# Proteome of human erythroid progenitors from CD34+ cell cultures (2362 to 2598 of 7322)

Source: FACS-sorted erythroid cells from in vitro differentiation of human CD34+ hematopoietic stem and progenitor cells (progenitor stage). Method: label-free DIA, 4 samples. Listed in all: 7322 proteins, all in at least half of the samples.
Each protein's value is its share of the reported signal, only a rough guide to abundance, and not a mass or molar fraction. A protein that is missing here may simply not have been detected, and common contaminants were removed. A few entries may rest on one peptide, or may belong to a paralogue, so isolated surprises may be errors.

2362. Microsomal glutathione S-transferase 1 (MGST1)  49 ppm
2363. Pterin-4-alpha-carbinolamine dehydratase (PCBD1)  49 ppm
2364. Complex I assembly factor TMEM126B, mitochondrial (TMEM126B)  49 ppm
2365. Switch-associated protein 70 (SWAP70)  49 ppm
2366. Mth938 domain-containing protein (AAMDC)  49 ppm
2367. Pre-mRNA-splicing factor 38B (PRPF38B)  49 ppm
2368. Interferon regulatory factor 2-binding protein 2 (IRF2BP2)  49 ppm
2369. Ribosome-recycling factor, mitochondrial (MRRF)  49 ppm
2370. Stromal cell-derived factor 2-like protein 1 (SDF2L1)  49 ppm
2371. Uncharacterized protein C9orf40 (C9orf40)  49 ppm
2372. Stearoyl-CoA desaturase (SCD)  49 ppm
2373. DnaJ homolog subfamily C member 11 (DNAJC11)  49 ppm
2374. Isoform of A0A087WUM0, SYNJ2BP-COX16 readthrough (SYNJ2BP-COX16)  49 ppm
2375. Tetraspanin-3 (TSPAN3)  49 ppm, detected in 3 of 4
2376. Monocarboxylate transporter 4 (SLC16A3)  49 ppm
2377. Isoform of Q8NBT2, Kinetochore protein Spc24 (SPC24)  49 ppm
2378. Large ribosomal subunit protein uL23m (MRPL23)  49 ppm
2379. Double-strand-break repair protein rad21 homolog (RAD21)  49 ppm
2380. eEF1A lysine and N-terminal methyltransferase (METTL13)  49 ppm
2381. Dual specificity protein kinase CLK3 (CLK3)  49 ppm
2382. Isoform of P14618, Pyruvate kinase (PKM)  49 ppm
2383. E3 ubiquitin-protein ligase TRIM21 (TRIM21)  49 ppm
2384. F-box only protein 7 (FBXO7)  49 ppm
2385. Filamin-B (FLNB)  49 ppm
2386. Phospholysine phosphohistidine inorganic pyrophosphate phosphatase (LHPP)  48 ppm
2387. Cullin-2 (CUL2)  48 ppm
2388. E3 ubiquitin-protein ligase RNF181 (RNF181)  48 ppm
2389. Immunity-related GTPase family Q protein (IRGQ)  48 ppm
2390. Phosphatidylinositol-3,5-bisphosphate 3-phosphatase MTMR3 (MTMR3)  48 ppm
2391. Vesicle transport through interaction with t-SNAREs homolog 1B (VTI1B)  48 ppm
2392. Large ribosomal subunit protein mL44 (MRPL44)  48 ppm
2393. Gamma-soluble NSF attachment protein (NAPG)  48 ppm
2394. Migration and invasion enhancer 1 (MIEN1)  48 ppm
2395. Ragulator complex protein LAMTOR2 (LAMTOR2)  48 ppm
2396. Transcription initiation factor TFIID subunit 5 (TAF5)  48 ppm
2397. Zinc finger CCCH domain-containing protein 4 (ZC3H4)  48 ppm
2398. DNA-directed RNA polymerases I and III subunit RPAC2 (POLR1D)  48 ppm
2399. Phosphomevalonate kinase (PMVK)  48 ppm
2400. Large ribosomal subunit protein uL3m (MRPL3)  48 ppm
2401. E3 ubiquitin-protein ligase BRE1A (RNF20)  48 ppm
2402. Mitogen-activated protein kinase 3 (MAPK3)  48 ppm
2403. Bone marrow stromal antigen 2 (BST2)  48 ppm
2404. Ubiquinone biosynthesis protein COQ9, mitochondrial (COQ9)  48 ppm
2405. Vacuolar protein-sorting-associated protein 36 (VPS36)  48 ppm
2406. Guanine nucleotide-exchange factor SEC12 (PREB)  48 ppm
2407. Arylsulfatase B (ARSB)  48 ppm
2408. Pre-mRNA-splicing factor ISY1 homolog (ISY1)  48 ppm
2409. Probable ATP-dependent RNA helicase DDX41 (DDX41)  47 ppm
2410. Uncharacterized protein KIAA1143 (KIAA1143)  47 ppm
2411. ATP-dependent RNA helicase DDX50 (DDX50)  47 ppm
2412. WD repeat-containing protein 17 (WDR17)  47 ppm
2413. U3 small nucleolar ribonucleoprotein protein IMP3 (IMP3)  47 ppm
2414. Thiopurine S-methyltransferase (TPMT)  47 ppm
2415. Neurobeachin-like protein 2 (NBEAL2)  47 ppm
2416. Mast cell carboxypeptidase A (CPA3)  47 ppm
2417. Carnitine O-palmitoyltransferase 2, mitochondrial (CPT2)  47 ppm
2418. Protein PAXX (PAXX)  47 ppm
2419. FAST kinase domain-containing protein 4 (TBRG4)  47 ppm
2420. Azurocidin (AZU1)  47 ppm
2421. Craniofacial development protein 1 (CFDP1)  47 ppm
2422. Thiol S-methyltransferase TMT1A (TMT1A)  47 ppm
2423. U3 small nucleolar RNA-associated protein 18 homolog (UTP18)  47 ppm
2424. tRNA (guanine(37)-N(1))-methyltransferase (TRMT5)  47 ppm
2425. Dehydrogenase/reductase SDR family member 11 (DHRS11)  47 ppm
2426. Leucyl-cystinyl aminopeptidase (LNPEP)  47 ppm
2427. Frizzled-6 (FZD6)  47 ppm
2428. Methylglutaconyl-CoA hydratase, mitochondrial (AUH)  47 ppm
2429. Adenylate kinase 4, mitochondrial (AK4)  47 ppm
2430. Dual specificity protein phosphatase 23 (DUSP23)  47 ppm
2431. Citron Rho-interacting kinase (CIT)  47 ppm
2432. Delta-aminolevulinic acid dehydratase (ALAD)  47 ppm
2433. Mitogen-activated protein kinase kinase kinase kinase 4 (MAP4K4)  47 ppm
2434. ADP-ribosylation factor GTPase-activating protein 3 (ARFGAP3)  47 ppm
2435. Transcriptional regulator QRICH1 (QRICH1)  47 ppm
2436. Outer mitochondrial transmembrane helix translocase (ATAD1)  47 ppm
2437. CCAAT/enhancer-binding protein zeta (CEBPZ)  47 ppm
2438. G-patch domain and KOW motifs-containing protein (GPKOW)  47 ppm
2439. Rab3 GTPase-activating protein non-catalytic subunit (RAB3GAP2)  47 ppm
2440. Protein farnesyltransferase/geranylgeranyltransferase type-1 subunit alpha (FNTA)  47 ppm
2441. Arfaptin-1 (ARFIP1)  47 ppm
2442. Ribosome biogenesis protein SLX9 homolog (SLX9)  47 ppm
2443. Long-chain fatty acid transport protein 2 (SLC27A2)  47 ppm
2444. Tumor protein D52 (TPD52)  47 ppm
2445. Up-regulator of cell proliferation (URGCP)  47 ppm
2446. Kunitz-type protease inhibitor 2 (SPINT2)  47 ppm
2447. Nuclear receptor coactivator 4 (NCOA4)  47 ppm
2448. Translation initiation factor eIF2B subunit delta (EIF2B4)  46 ppm
2449. Large ribosomal subunit protein bL34m (MRPL34)  46 ppm
2450. Sister chromatid cohesion protein PDS5 homolog B (PDS5B)  46 ppm
2451. V-type proton ATPase 116 kDa subunit a 1 (ATP6V0A1)  46 ppm
2452. Golgi phosphoprotein 3-like (GOLPH3L)  46 ppm
2453. Ribosome biogenesis protein NSA2 homolog (NSA2)  46 ppm
2454. ATP-binding cassette sub-family C member 4 (ABCC4)  46 ppm
2455. Sentrin-specific protease 7 (SENP7)  46 ppm
2456. 3'(2'),5'-bisphosphate nucleotidase 1 (BPNT1)  46 ppm
2457. UBX domain-containing protein 7 (UBXN7)  46 ppm
2458. Growth hormone-inducible transmembrane protein (GHITM)  46 ppm
2459. ER lumen protein-retaining receptor 2 (KDELR2)  46 ppm
2460. Opioid growth factor receptor (OGFR)  46 ppm
2461. CDGSH iron-sulfur domain-containing protein 1 (CISD1)  46 ppm
2462. Isoform of Q2PZI1, Probable C-mannosyltransferase DPY19L1 (DPY19L1)  46 ppm
2463. Complex III assembly factor LYRM7 (LYRM7)  46 ppm
2464. Pre-mRNA-splicing factor ATP-dependent RNA helicase PRP16 (DHX38)  46 ppm
2465. Dolichyl pyrophosphate Glc1Man9GlcNAc2 alpha-1,3-glucosyltransferase (ALG8)  46 ppm
2466. NADH dehydrogenase [ubiquinone] flavoprotein 3, mitochondrial (NDUFV3)  46 ppm
2467. Selenoprotein F (SELENOF)  46 ppm
2468. Galectin-9 (LGALS9)  46 ppm
2469. Microfibrillar-associated protein 1 (MFAP1)  46 ppm
2470. DNA dC->dU-editing enzyme APOBEC-3C (APOBEC3C)  46 ppm
2471. Suppressor of SWI4 1 homolog (PPAN)  46 ppm
2472. Dystrophin (DMD)  46 ppm
2473. Protein HTATIP2 (HTATIP2)  46 ppm
2474. Tyrosine-protein phosphatase non-receptor type 7 (PTPN7)  46 ppm
2475. DnaJ homolog subfamily C member 5 (DNAJC5)  46 ppm
2476. Dynein axonemal assembly factor 5 (DNAAF5)  46 ppm
2477. MORC family CW-type zinc finger protein 3 (MORC3)  46 ppm
2478. Cytochrome c oxidase assembly protein COX20, mitochondrial (COX20)  46 ppm
2479. Tubulin-specific chaperone D (TBCD)  46 ppm
2480. REST corepressor 3 (RCOR3)  46 ppm
2481. Large ribosomal subunit protein mL53 (MRPL53)  46 ppm
2482. Retinoblastoma-binding protein 5 (RBBP5)  45 ppm
2483. Cytochrome c oxidase assembly factor 3 homolog, mitochondrial (COA3)  45 ppm
2484. Peptidyl-prolyl cis-trans isomerase G (PPIG)  45 ppm
2485. Thymidine kinase, cytosolic (TK1)  45 ppm
2486. Kinetochore protein NDC80 homolog (NDC80)  45 ppm
2487. Bcl-2-like protein 13 (BCL2L13)  45 ppm
2488. DNL-type zinc finger protein (DNLZ)  45 ppm
2489. E3 ubiquitin-protein ligase RBX1 (RBX1)  45 ppm
2490. Chronophin (PDXP)  45 ppm
2491. RNA-binding protein 34 (RBM34)  45 ppm
2492. Iron-sulfur cluster assembly 2 homolog, mitochondrial (ISCA2)  45 ppm
2493. Serine/threonine-protein kinase Nek9 (NEK9)  45 ppm
2494. Catenin beta-1 (CTNNB1)  45 ppm
2495. DNA primase large subunit (PRIM2)  45 ppm
2496. N-myc-interactor (NMI)  45 ppm
2497. Heterogeneous nuclear ribonucleoprotein H2 (HNRNPH2)  45 ppm
2498. Protein ZNRD2 (ZNRD2)  45 ppm
2499. Acyl-protein thioesterase 2 (LYPLA2)  45 ppm
2500. Zinc finger protein 428 (ZNF428)  45 ppm
2501. RAC-gamma serine/threonine-protein kinase (AKT3)  45 ppm
2502. Zinc finger protein 518A (ZNF518A)  45 ppm, detected in 3 of 4
2503. NADH dehydrogenase [ubiquinone] 1 alpha subcomplex subunit 9, mitochondrial (NDUFA9)  45 ppm
2504. UMP-CMP kinase 2, mitochondrial (CMPK2)  45 ppm
2505. Protein RER1 (RER1)  45 ppm
2506. MMS19 nucleotide excision repair protein homolog (MMS19)  45 ppm
2507. Intercellular adhesion molecule 2 (ICAM2)  45 ppm
2508. Exocyst complex component 6B (EXOC6B)  45 ppm
2509. Amyloid beta precursor like protein 2 (APLP2)  45 ppm
2510. Zinc finger CCCH domain-containing protein 14 (ZC3H14)  45 ppm
2511. Protein unc-13 homolog B (UNC13B)  45 ppm
2512. Protein FAM98A (FAM98A)  45 ppm
2513. Ribosome quality control complex subunit NEMF (NEMF)  44 ppm
2514. ADP-ribosylation factor-like protein 1 (ARL1)  44 ppm
2515. ORM1-like protein 3 (ORMDL3)  44 ppm
2516. Vesicle transport protein SFT2B (SFT2D2)  44 ppm
2517. Thioredoxin-related transmembrane protein 4 (TMX4)  44 ppm
2518. Cytoskeleton-associated protein 4 (CKAP4)  44 ppm
2519. m-AAA protease-interacting protein 1, mitochondrial (MAIP1)  44 ppm
2520. Fanconi anemia group I protein (FANCI)  44 ppm
2521. Exosome complex component RRP45 (EXOSC9)  44 ppm
2522. COP9 signalosome complex subunit 7a (COPS7A)  44 ppm
2523. Dipeptidyl peptidase 2 (DPP7)  44 ppm
2524. RNA polymerase II-associated protein 3 (RPAP3)  44 ppm
2525. Alpha-synuclein (SNCA)  44 ppm
2526. Serine/threonine-protein kinase tousled-like 1 (TLK1)  44 ppm
2527. Inositol hexakisphosphate and diphosphoinositol-pentakisphosphate kinase 2 (PPIP5K2)  44 ppm
2528. Zyxin (ZYX)  44 ppm
2529. 3'-5' exoribonuclease 1 (ERI1)  44 ppm
2530. Mitochondrial import inner membrane translocase subunit Tim21 (TIMM21)  44 ppm
2531. V-type proton ATPase subunit S1 (ATP6AP1)  44 ppm
2532. Steroid receptor RNA activator 1 (SRA1)  44 ppm
2533. GA-binding protein alpha chain (GABPA)  44 ppm
2534. Splicing regulator SDE2 (SDE2)  44 ppm
2535. Peregrin (BRPF1)  44 ppm
2536. Exocyst complex component 4 (EXOC4)  44 ppm
2537. Nuclear transcription factor Y subunit beta (NFYB)  44 ppm
2538. Leucine-rich repeat flightless-interacting protein 2 (LRRFIP2)  44 ppm
2539. MICOS complex subunit MIC27 (APOOL)  44 ppm
2540. Ribosomal protein S6 kinase alpha-5 (RPS6KA5)  44 ppm
2541. Serine/threonine-protein kinase Nek7 (NEK7)  44 ppm
2542. Secernin-2 (SCRN2)  44 ppm
2543. Targeting protein for Xklp2 (TPX2)  44 ppm
2544. E3 ubiquitin-protein ligase CHIP (STUB1)  43 ppm
2545. Brain acid soluble protein 1 (BASP1)  43 ppm
2546. Dipeptidyl peptidase 1 (CTSC)  43 ppm
2547. Large ribosomal subunit protein mL49 (MRPL49)  43 ppm
2548. Small ribosomal subunit protein uS11m (MRPS11)  43 ppm
2549. Acyl carrier protein, mitochondrial (NDUFAB1)  43 ppm
2550. Carbonic anhydrase 1 (CA1)  43 ppm
2551. Large ribosomal subunit protein mL46 (MRPL46)  43 ppm
2552. Tubulin-specific chaperone E (TBCE)  43 ppm
2553. PRA1 family protein 2 (PRAF2)  43 ppm
2554. Bromodomain adjacent to zinc finger domain protein 1A (BAZ1A)  43 ppm
2555. E3 ubiquitin-protein ligase BRE1B (RNF40)  43 ppm
2556. AP-3 complex subunit delta-1 (AP3D1)  43 ppm
2557. Ubiquitin-associated domain-containing protein 1 (UBAC1)  43 ppm
2558. Beta-mannosidase (MANBA)  43 ppm
2559. Casein kinase I isoform alpha (CSNK1A1)  43 ppm
2560. Protein FAM3C (FAM3C)  43 ppm
2561. AP-2 complex subunit sigma (AP2S1)  43 ppm
2562. Mitochondrial antiviral-signaling protein (MAVS)  43 ppm
2563. Large ribosomal subunit protein bL21m (MRPL21)  43 ppm
2564. Ribulose-phosphate 3-epimerase (RPE)  43 ppm
2565. PCI domain-containing protein 2 (PCID2)  43 ppm
2566. Beta-glucuronidase (GUSB)  43 ppm
2567. Histone PARylation factor 1 (HPF1)  43 ppm
2568. Large ribosomal subunit protein uL22m (MRPL22)  43 ppm
2569. SR-related and CTD-associated factor 4 (SCAF4)  43 ppm
2570. Tumor necrosis factor alpha-induced protein 8-like protein 2 (TNFAIP8L2)  43 ppm
2571. Pre-mRNA-splicing regulator WTAP (WTAP)  43 ppm
2572. Ethanolamine-phosphate cytidylyltransferase (PCYT2)  43 ppm
2573. Transmembrane protein 141 (TMEM141)  43 ppm
2574. Protein polybromo-1 (PBRM1)  43 ppm
2575. Aflatoxin B1 aldehyde reductase member 2 (AKR7A2)  43 ppm
2576. Protein canopy homolog 3 (CNPY3)  43 ppm
2577. Ubiquitin carboxyl-terminal hydrolase 9X (USP9X)  43 ppm
2578. Glutathione S-transferase 3, mitochondrial (MGST3)  43 ppm
2579. Acyl-CoA-binding domain-containing protein 7 (ACBD7)  43 ppm
2580. DDB1- and CUL4-associated factor 13 (DCAF13)  43 ppm
2581. Spermatid perinuclear RNA-binding protein (STRBP)  43 ppm
2582. Activity-dependent neuroprotector homeobox protein (ADNP)  43 ppm
2583. Solute carrier family 12 member 6 (SLC12A6)  42 ppm
2584. RNA 3'-terminal phosphate cyclase-like protein (RCL1)  42 ppm
2585. DNA-directed RNA polymerase II subunit RPB7 (POLR2G)  42 ppm
2586. Ubiquitin-associated domain-containing protein 2 (UBAC2)  42 ppm
2587. Gamma-tubulin complex component 2 (TUBGCP2)  42 ppm
2588. E3 ubiquitin-protein ligase RNF126 (RNF126)  42 ppm
2589. COMM domain-containing protein 4 (COMMD4)  42 ppm
2590. Cytochrome b5 (CYB5A)  42 ppm
2591. Mitochondrial import inner membrane translocase subunit Tim22 (TIMM22)  42 ppm
2592. Eukaryotic translation initiation factor 1 (EIF1)  42 ppm
2593. MOB-like protein phocein (MOB4)  42 ppm
2594. RNA-binding protein 27 (RBM27)  42 ppm
2595. General transcription factor 3C polypeptide 5 (GTF3C5)  42 ppm
2596. Dynactin subunit 6 (DCTN6)  42 ppm
2597. Ras-related protein Rab-8B (RAB8B)  42 ppm
2598. Lanosterol 14-alpha demethylase (CYP51A1)  42 ppm